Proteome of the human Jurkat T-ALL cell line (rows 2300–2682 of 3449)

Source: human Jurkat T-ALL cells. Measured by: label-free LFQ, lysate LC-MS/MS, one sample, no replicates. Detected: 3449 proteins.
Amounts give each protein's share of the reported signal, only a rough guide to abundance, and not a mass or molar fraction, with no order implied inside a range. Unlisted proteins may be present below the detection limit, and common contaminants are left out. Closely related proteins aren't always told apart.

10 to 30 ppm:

| gene | protein |
| --- | --- |
| AAAS | Aladin |
| AAR2 | Protein AAR2 homolog |
| ABCC1/ABCC3 | Multidrug resistance-associated protein 1 |
| ABCF3 | ATP-binding cassette sub-family F member 3 |
| ABHD17B | Alpha/beta hydrolase domain-containing protein 17B |
| ACSS1 | Acetyl-coenzyme A synthetase 2-like, mitochondrial |
| AEBP1 | Adipocyte enhancer-binding protein 1 |
| AGO2 | Protein argonaute-2 |
| AHCTF1 | Protein ELYS |
| AK6 | Adenylate kinase isoenzyme 6 |
| AKAP8 | A-kinase anchor protein 8 |
| ALAD | Delta-aminolevulinic acid dehydratase |
| ALDH3A2/ALDH3B2/ALDH3B1/… | Aldehyde dehydrogenase family 3 member A2 |
| ANAPC7 | Anaphase-promoting complex subunit 7 |
| ANKMY2 | Ankyrin repeat and MYND domain-containing protein 2 |
| ANKRD28 | Serine/threonine-protein phosphatase 6 regulatory ankyrin repeat subunit A |
| AP1B1 | AP-1 complex subunit beta-1 |
| ARFGAP3 | ADP-ribosylation factor GTPase-activating protein 3 |
| ARFGEF1 | Brefeldin A-inhibited guanine nucleotide-exchange protein 1 |
| ARHGAP15 | Rho GTPase-activating protein 15 |
| ARHGAP17 | Rho GTPase-activating protein 17 |
| ARHGAP25 | Rho GTPase-activating protein 25 |
| ARMC6 | Armadillo repeat-containing protein 6 |
| AS3MT | Arsenite methyltransferase |
| ASCC3 | Activating signal cointegrator 1 complex subunit 3 |
| ASH2L | Set1/Ash2 histone methyltransferase complex subunit ASH2 |
| ATRX | Transcriptional regulator ATRX |
| ATXN2 | Ataxin-2 |
| BLM | RecQ-like DNA helicase BLM |
| BLOC1S2 | Biogenesis of lysosome-related organelles complex 1 subunit 2 |
| BOD1L1/BOD1 | Biorientation of chromosomes in cell division protein 1-like 1 |
| BRD3/BRDT | Bromodomain-containing protein 3 |
| BRD4 | Bromodomain-containing protein 4 |
| CBL | E3 ubiquitin-protein ligase CBL |
| CCDC25 | Coiled-coil domain-containing protein 25 |
| CCNK | Cyclin-K |
| CCNT1 | Cyclin-T1 |
| CD247 | T-cell surface glycoprotein CD3 zeta chain |
| CD3G | T-cell surface glycoprotein CD3 gamma chain |
| CDC123 | Translation initiation factor eIF2 assembly protein |
| CDK9 | Cyclin-dependent kinase 9 |
| CDKN2AIP | CDKN2A-interacting protein |
| CDS2 | Phosphatidate cytidylyltransferase 2 |
| CEBPZ | CCAAT/enhancer-binding protein zeta |
| CEP55 | Centrosomal protein of 55 kDa |
| CERT1 | Ceramide transfer protein |
| CETN2/CETN1 | Centrin-2 |
| CHAF1A | Chromatin assembly factor 1 subunit A |
| CHD3 | Chromodomain-helicase-DNA-binding protein 3 |
| CKAP4 | Cytoskeleton-associated protein 4 |
| CLASP1 | CLIP-associating protein 1 |
| CLPB | Mitochondrial disaggregase |
| CLPTM1 | Putative lipid scramblase CLPTM1 |
| CMPK2 | UMP-CMP kinase 2, mitochondrial |
| CMSS1 | Protein CMSS1 |
| CMTR1 | Cap-specific mRNA (nucleoside-2'-O-)-methyltransferase 1 |
| CNN3 | Calponin-3 |
| CNOT2 | CCR4-NOT transcription complex subunit 2 |
| CNOT3 | CCR4-NOT transcription complex subunit 3 |
| COA7 | Cytochrome c oxidase assembly factor 7 |
| COASY | Bifunctional coenzyme A synthase |
| COMMD2 | COMM domain-containing protein 2 |
| COMMD8 | COMM domain-containing protein 8 |
| CRLF3 | Cytokine receptor-like factor 3 |
| CRYBG1 | Beta/gamma crystallin domain-containing protein 1 |
| CUL4B | Cullin-4B |
| CUSTOS | Protein CUSTOS |
| CUTC | Copper homeostasis protein cutC homolog |
| CUX1 | Homeobox protein cut-like 1 |
| CWC15 | Spliceosome-associated protein CWC15 homolog |
| DARS2 | Aspartate--tRNA ligase, mitochondrial |
| DBT | Lipoamide acyltransferase component of branched-chain alpha-keto acid dehydrogenase complex, mitochondrial |
| DCP1A | mRNA-decapping enzyme 1A |
| DCTD | Deoxycytidylate deaminase |
| DDX49 | Probable ATP-dependent RNA helicase DDX49 |
| DDX51 | ATP-dependent RNA helicase DDX51 |
| DERL1 | Derlin-1 |
| DERPC | Decreased expression in renal and prostate cancer protein |
| DGLUCY | D-glutamate cyclase, mitochondrial |
| DHCR24 | Delta(24)-sterol reductase |
| DHX8 | ATP-dependent RNA helicase DHX8 |
| DIMT1 | Dimethyladenosine transferase |
| DLG1/DLG2 | Disks large homolog 1 |
| DNAJC3 | DnaJ homolog subfamily C member 3 |
| DNAJC5 | DnaJ homolog subfamily C member 5 |
| DNASE2 | Deoxyribonuclease-2-alpha |
| DNMT3A | DNA (cytosine-5)-methyltransferase 3A |
| DPH5 | Diphthine methyl ester synthase |
| DUSP3 | Dual specificity protein phosphatase 3 |
| DVL2 | Segment polarity protein dishevelled homolog DVL-2 |
| EIF1AD | Probable RNA-binding protein EIF1AD |
| ELP3 | Elongator complex protein 3 |
| EMC7 | Endoplasmic reticulum membrane protein complex subunit 7 |
| ERCC6L | DNA excision repair protein ERCC-6-like |
| ETS1/ETS2 | Protein C-ets-1 |
| EXOC4 | Exocyst complex component 4 |
| EXOC5 | Exocyst complex component 5 |
| EXOC7 | Exocyst complex component 7 |
| FAM107B | Protein FAM107B |
| FAM98A | Protein FAM98A |
| FERMT2 | Fermitin family homolog 2 |
| FKBP2 | Peptidyl-prolyl cis-trans isomerase FKBP2 |
| FOXK1 | Forkhead box protein K1 |
| FXR2 | RNA-binding protein FXR2 |
| GABARAPL2/GABARAPL1 | Gamma-aminobutyric acid receptor-associated protein-like 2 |
| GALE | UDP-glucose 4-epimerase |
| GAS2 | Growth arrest-specific protein 2 |
| GEMIN4 | Gem-associated protein 4 |
| GET4 | Golgi to ER traffic protein 4 homolog |
| GID8 | Glucose-induced degradation protein 8 homolog |
| GINS2 | DNA replication complex GINS protein PSF2 |
| GLMN | Glomulin |
| GMPPB | Mannose-1-phosphate guanylyltransferase catalytic subunit beta |
| GNB4 | Guanine nucleotide-binding protein subunit beta-4 |
| GNG5 | Guanine nucleotide-binding protein G(I)/G(S)/G(O) subunit gamma-5 |
| GNL3L | Guanine nucleotide-binding protein-like 3-like protein |
| GOLGB1 | Golgin subfamily B member 1 |
| GPATCH4 | G patch domain-containing protein 4 |
| GPKOW | G-patch domain and KOW motifs-containing protein |
| GRIPAP1 | GRIP1-associated protein 1 |
| GRN | Progranulin |
| GTF2E1 | General transcription factor IIE subunit 1 |
| GTF2E2 | Transcription initiation factor IIE subunit beta |
| GTF3C3 | General transcription factor 3C polypeptide 3 |
| H1-0 | Histone H1.0 |
| HEBP2 | Heme-binding protein 2 |
| HERC4 | Probable E3 ubiquitin-protein ligase HERC4 |
| HGH1 | Protein HGH1 homolog |
| HIBCH | 3-hydroxyisobutyryl-CoA hydrolase, mitochondrial |
| IGF2BP2 | Insulin-like growth factor 2 mRNA-binding protein 2 |
| IKBKG | NF-kappa-B essential modulator |
| IMP3 | U3 small nucleolar ribonucleoprotein protein IMP3 |
| INTS9 | Integrator complex subunit 9 |
| IPO11 | Importin-11 |
| IPO8 | Importin-8 |
| IRF2BP1 | Interferon regulatory factor 2-binding protein 1 |
| IRF3 | Interferon regulatory factor 3 |
| ISOC2 | Isochorismatase domain-containing protein 2 |
| ISY1 | Pre-mRNA-splicing factor ISY1 homolog |
| ITCH/WWP1 | E3 ubiquitin-protein ligase Itchy homolog |
| IVNS1ABP | Influenza virus NS1A-binding protein |
| KAT7 | Histone acetyltransferase KAT7 |
| KPNA6 | Importin subunit alpha-7 |
| L2HGDH | L-2-hydroxyglutarate dehydrogenase, mitochondrial |
| LARP4 | La-related protein 4 |
| LARS2 | Leucine--tRNA ligase, mitochondrial |
| LBHD1 | LBH domain-containing protein 1 |
| LCMT1 | Leucine carboxyl methyltransferase 1 |
| LGALS3BP | Galectin-3-binding protein |
| LRWD1 | Leucine-rich repeat and WD repeat-containing protein 1 |
| LSG1 | Large subunit GTPase 1 homolog |
| LSM14B | Protein LSM14 homolog B |
| LSP1 | Lymphocyte-specific protein 1 |
| LUC7L | Putative RNA-binding protein Luc7-like 1 |
| LYPLAL1 | Lysophospholipase-like protein 1 |
| MAGT1 | Dolichyl-diphosphooligosaccharide--protein glycosyltransferase subunit MAGT1 |
| MAPK3/MAPK4/MAPK6 | Mitogen-activated protein kinase 3 |
| MAPKAPK3/TSSK3/PRKY/… | MAP kinase-activated protein kinase 3 |
| MAVS | Mitochondrial antiviral-signaling protein |
| MAZ | Myc-associated zinc finger protein |
| MBD2 | Methyl-CpG-binding domain protein 2 |
| MBD3 | Methyl-CpG-binding domain protein 3 |
| MBP | Myelin basic protein |
| MCCC1 | Methylcrotonoyl-CoA carboxylase subunit alpha, mitochondrial |
| MEMO1 | Protein MEMO1 |
| MEN1 | Menin |
| MGST3 | Glutathione S-transferase 3, mitochondrial |
| MKRN2 | E3 ubiquitin-protein ligase makorin-2 |
| MOCS2 | Molybdopterin synthase catalytic subunit |
| MPP1 | 55 kDa erythrocyte membrane protein |
| MRFAP1 | MORF4 family-associated protein 1 |
| MRPL11 | Large ribosomal subunit protein uL11m |
| MRPL13 | Large ribosomal subunit protein uL13m |
| MRPL14 | Large ribosomal subunit protein uL14m |
| MRPL16 | Large ribosomal subunit protein uL16m |
| MRPL24 | Large ribosomal subunit protein uL24m |
| MRPL37 | Large ribosomal subunit protein mL37 |
| MRPL43 | Large ribosomal subunit protein mL43 |
| MRPL49 | Large ribosomal subunit protein mL49 |
| MRPS12 | Small ribosomal subunit protein uS12m |
| MRPS18B | Small ribosomal subunit protein mS40 |
| MRPS2 | Small ribosomal subunit protein uS2m |
| MRPS25 | Small ribosomal subunit protein mS25 |
| MRPS31 | Small ribosomal subunit protein mS31 |
| MRPS35 | Small ribosomal subunit protein mS35 |
| MRPS9 | Small ribosomal subunit protein uS9m |
| MSI2 | RNA-binding protein Musashi homolog 2 |
| MT-ATP8 | ATP synthase F(0) complex subunit 8 |
| MTA3 | Metastasis-associated protein MTA3 |
| MTF2 | Metal-response element-binding transcription factor 2 |
| MTX2 | Metaxin-2 |
| MYD88 | Myeloid differentiation primary response protein MyD88 |
| MYO7B | Unconventional myosin-VIIb |
| NAA25 | N-alpha-acetyltransferase 25, NatB auxiliary subunit |
| NACC1 | Nucleus accumbens-associated protein 1 |
| NCAPD3 | Condensin-2 complex subunit D3 |
| NDC80 | Kinetochore protein NDC80 homolog |
| NDUFA12 | NADH dehydrogenase [ubiquinone] 1 alpha subcomplex subunit 12 |
| NDUFA2 | NADH dehydrogenase [ubiquinone] 1 alpha subcomplex subunit 2 |
| NDUFA7 | NADH dehydrogenase [ubiquinone] 1 alpha subcomplex subunit 7 |
| NDUFB1 | NADH dehydrogenase [ubiquinone] 1 beta subcomplex subunit 1 |
| NEDD1 | Protein NEDD1 |
| NELFB | Negative elongation factor B |
| NFS1 | Cysteine desulfurase |
| NFYA | Nuclear transcription factor Y subunit alpha |
| NFYC | Nuclear transcription factor Y subunit gamma |
| NGDN | Neuroguidin |
| NKRF | NF-kappa-B-repressing factor |
| NME7 | Nucleoside diphosphate kinase homolog 7 |
| NOP16 | Nucleolar protein 16 |
| NSUN5/NSUN5P2/NSUN5P1 | 28S rRNA (cytosine-C(5))-methyltransferase |
| NUBP1/ADGB | Cytosolic Fe-S cluster assembly factor NUBP1 |
| NUCKS1 | Nuclear ubiquitous casein and cyclin-dependent kinase substrate 1 |
| NUP58 | Nucleoporin p58/p45 |
| OCIAD1 | OCIA domain-containing protein 1 |
| OSBPL9 | Oxysterol-binding protein-related protein 9 |
| OTUD6B | Deubiquitinase OTUD6B |
| OTULIN | Ubiquitin thioesterase otulin |
| OXSM | 3-oxoacyl-[acyl-carrier-protein] synthase, mitochondrial |
| PAIP2 | Polyadenylate-binding protein-interacting protein 2 |
| PAK1 | Serine/threonine-protein kinase PAK 1 |
| PALS2 | Protein PALS2 |
| PAXX | Protein PAXX |
| PCLAF | PCNA-associated factor |
| PCYT1A/PCYT1B | Choline-phosphate cytidylyltransferase A |
| PCYT2 | Ethanolamine-phosphate cytidylyltransferase |
| PDCD2L | Programmed cell death protein 2-like |
| PDPR | Pyruvate dehydrogenase phosphatase regulatory subunit, mitochondrial |
| PEX5 | Peroxisomal targeting signal 1 receptor |
| PHAX | Phosphorylated adapter RNA export protein |
| PI16 | Peptidase inhibitor 16 |
| PICALM/SNAP91 | Phosphatidylinositol-binding clathrin assembly protein |
| PIH1D1 | PIH1 domain-containing protein 1 |
| PIK3R4 | Phosphoinositide 3-kinase regulatory subunit 4 |
| PLS1 | Plastin-1 |
| PLS3 | Plastin-3 |
| PMVK | Phosphomevalonate kinase |
| PNMA2 | Paraneoplastic antigen Ma2 |
| PNO1 | RNA-binding protein PNO1 |
| POFUT1 | GDP-fucose protein O-fucosyltransferase 1 |
| POLE3 | DNA polymerase epsilon subunit 3 |
| POLR1A | DNA-directed RNA polymerase I subunit RPA1 |
| POLR2I | DNA-directed RNA polymerase II subunit RPB9 |
| POLR2K | DNA-directed RNA polymerases I, II, and III subunit RPABC4 |
| POP1 | Ribonucleases P/MRP protein subunit POP1 |
| POR | NADPH--cytochrome P450 reductase |
| POU2F1/POU2F2/POU2F3 | POU domain, class 2, transcription factor 1 |
| PPHLN1 | Periphilin-1 |
| PPP1R2/PPP1R2B | Protein phosphatase inhibitor 2 |
| PPP2R5E/PPP2R5B | Serine/threonine-protein phosphatase 2A 56 kDa regulatory subunit epsilon isoform |
| PPWD1 | Peptidylprolyl isomerase domain and WD repeat-containing protein 1 |
| PREB | Guanine nucleotide-exchange factor SEC12 |
| PRIM1 | DNA primase small subunit |
| PRIM2 | DNA primase large subunit |
| PRKAA1 | 5'-AMP-activated protein kinase catalytic subunit alpha-1 |
| PRKAG1 | 5'-AMP-activated protein kinase subunit gamma-1 |
| PRKAR2A | cAMP-dependent protein kinase type II-alpha regulatory subunit |
| PRKCB | Protein kinase C beta type |
| PRKCQ | Protein kinase C theta type |
| PSMG3 | Proteasome assembly chaperone 3 |
| PSMG4 | Proteasome assembly chaperone 4 |
| PTGES2 | Prostaglandin E synthase 2 |
| PTK2 | Focal adhesion kinase 1 |
| PTK2B | Protein-tyrosine kinase 2-beta |
| PTK7 | Inactive tyrosine-protein kinase 7 |
| PTPN2 | Tyrosine-protein phosphatase non-receptor type 2 |
| PTPN23 | Tyrosine-protein phosphatase non-receptor type 23 |
| PUS1 | Pseudouridylate synthase 1 homolog |
| QKI | KH domain-containing RNA-binding protein QKI |
| QRICH1 | Transcriptional regulator QRICH1 |
| RAB11FIP1 | Rab11 family-interacting protein 1 |
| RAB35 | Ras-related protein Rab-35 |
| RAB3GAP2 | Rab3 GTPase-activating protein non-catalytic subunit |
| RAB5B | Ras-related protein Rab-5B |
| RAB8B/RAB15 | Ras-related protein Rab-8B |
| RABGAP1/RABGAP1L | Rab GTPase-activating protein 1 |
| RABGGTA | Geranylgeranyl transferase type-2 subunit alpha |
| RAD50 | DNA repair protein RAD50 |
| RALB | Ras-related protein Ral-B |
| RANGRF | Ran guanine nucleotide release factor |
| RBBP5 | Retinoblastoma-binding protein 5 |
| RBM27 | RNA-binding protein 27 |
| RBM42 | RNA-binding protein 42 |
| REXO2 | Oligoribonuclease, mitochondrial |
| RHEB | GTP-binding protein Rheb |
| RHOT2 | Mitochondrial Rho GTPase 2 |
| RIMOC1 | RAB7A-interacting MON1-CCZ1 complex subunit 1 |
| RNF214 | RING finger protein 214 |
| RPP30 | Ribonuclease P protein subunit p30 |
| RPP40 | Ribonuclease P protein subunit p40 |
| RPS6KA1 | Ribosomal protein S6 kinase alpha-1 |
| RRP15 | RRP15-like protein |
| RSBN1 | Lysine-specific demethylase 9 |
| RTCA | RNA 3'-terminal phosphate cyclase |
| RUFY1/RUFY2 | RUN and FYVE domain-containing protein 1 |
| SAAL1 | Protein SAAL1 |
| SBNO1/SBNO2 | Protein strawberry notch homolog 1 |
| SCLY | Selenocysteine lyase |
| SCML2 | Sex comb on midleg-like protein 2 |
| SCRIB | Protein scribble homolog |
| SCYL1 | N-terminal kinase-like protein |
| SCYL2 | SCY1-like protein 2 |
| SDF4 | 45 kDa calcium-binding protein |
| SEC24B | Protein transport protein Sec24B |
| SELENOF | Selenoprotein F |
| SENP3 | Sentrin-specific protease 3 |
| SETD3 | Actin-histidine N-methyltransferase |
| SETD7 | Histone-lysine N-methyltransferase SETD7 |
| SGPL1 | Sphingosine-1-phosphate lyase 1 |
| SIGMAR1 | Sigma non-opioid intracellular receptor 1 |
| SKIC3 | Superkiller complex protein 3 |
| SLC1A4 | Neutral amino acid transporter A |
| SLC25A20 | Mitochondrial carnitine/acylcarnitine carrier protein |
| SMYD3 | Histone-lysine N-methyltransferase SMYD3 |
| SNAP29 | Synaptosomal-associated protein 29 |
| SNF8 | Vacuolar-sorting protein SNF8 |
| SNRNP27 | U4/U6.U5 small nuclear ribonucleoprotein 27 kDa protein |
| SOAT1 | Sterol O-acyltransferase 1 |
| SOD2 | Superoxide dismutase [Mn], mitochondrial |
| SPART | Spartin |
| SPR | Sepiapterin reductase |
| SSNA1 | Microtubule nucleation factor SSNA1 |
| SSU72 | RNA polymerase II subunit A C-terminal domain phosphatase SSU72 |
| STAU2 | Double-stranded RNA-binding protein Staufen homolog 2 |
| STIM1/STIM2 | Stromal interaction molecule 1 |
| STK24 | Serine/threonine-protein kinase 24 |
| STK38 | Serine/threonine-protein kinase 38 |
| STRN3 | Striatin-3 |
| STUB1 | E3 ubiquitin-protein ligase CHIP |
| SUMF2 | Inactive C-alpha-formylglycine-generating enzyme 2 |
| SUPV3L1 | ATP-dependent RNA helicase SUPV3L1, mitochondrial |
| SURF6 | Surfeit locus protein 6 |
| SWAP70 | Switch-associated protein 70 |
| SZRD1 | SUZ RNA-binding domain-containing |
| TAOK3 | Serine/threonine-protein kinase TAO3 |
| TBC1D4 | TBC1 domain family member 4 |
| TBL2 | Transducin beta-like protein 2 |
| TELO2 | Telomere length regulation protein TEL2 homolog |
| TEX10 | Testis-expressed protein 10 |
| TFIP11 | Tuftelin-interacting protein 11 |
| THOC7 | THO complex subunit 7 |
| THUMPD3 | tRNA (guanine(6)-N(2))-methyltransferase THUMP3 |
| TKFC | Triokinase/FMN cyclase |
| TMED3 | Transmembrane emp24 domain-containing protein 3 |
| TOE1 | Target of EGR1 protein 1 |
| TOX/TOX2/TOX3 | Thymocyte selection-associated high mobility group box protein TOX |
| TPP1 | Tripeptidyl-peptidase 1 |
| TRMT61A | tRNA (adenine(58)-N(1))-methyltransferase catalytic subunit TRMT61A |
| TRRAP | Transformation/transcription domain-associated protein |
| TSEN15 | tRNA-splicing endonuclease subunit Sen15 |
| TSPYL5 | Testis-specific Y-encoded-like protein 5 |
| TTC9C | Tetratricopeptide repeat protein 9C |
| TUBB3 | Tubulin beta-3 chain |
| TUBB4A | Tubulin beta-4A chain |
| TUBGCP2 | Gamma-tubulin complex component 2 |
| TUBGCP3 | Gamma-tubulin complex component 3 |
| TXLNG | Gamma-taxilin |
| TXN2 | Thioredoxin, mitochondrial |
| TXNDC9 | Thioredoxin domain-containing protein 9 |
| UBE2C | Ubiquitin-conjugating enzyme E2 C |
| UBE2G1 | Ubiquitin-conjugating enzyme E2 G1 |
| UBFD1 | Ubiquitin domain-containing protein UBFD1 |
| UBXN4 | UBX domain-containing protein 4 |
| UGDH | UDP-glucose 6-dehydrogenase |
| USP24 | Ubiquitin carboxyl-terminal hydrolase 24 |
| USP3 | Ubiquitin carboxyl-terminal hydrolase 3 |
| USP48 | Ubiquitin carboxyl-terminal hydrolase 48 |
| UTP4 | U3 small nucleolar RNA-associated protein 4 homolog |
| VAC14 | Protein VAC14 homolog |
| VAMP7 | Vesicle-associated membrane protein 7 |
| VCPIP1 | Deubiquitinating protein VCPIP1 |
| VPS25 | Vacuolar protein-sorting-associated protein 25 |
| WAPL | Wings apart-like protein homolog |
| WDR33 | pre-mRNA 3' end processing protein WDR33 |
| WDR48 | WD repeat-containing protein 48 |
| WDR55 | WD repeat-containing protein 55 |
| WDR6 | tRNA (34-2'-O)-methyltransferase regulator WDR6 |
| WIPI2 | WD repeat domain phosphoinositide-interacting protein 2 |
| WNK1/WNK4 | Serine/threonine-protein kinase WNK1 |
| ZMYM3 | Zinc finger MYM-type protein 3 |
| ZNF428 | Zinc finger protein 428 |
| ZNF638 | Zinc finger protein 638 |
| ZYX | Zyxin |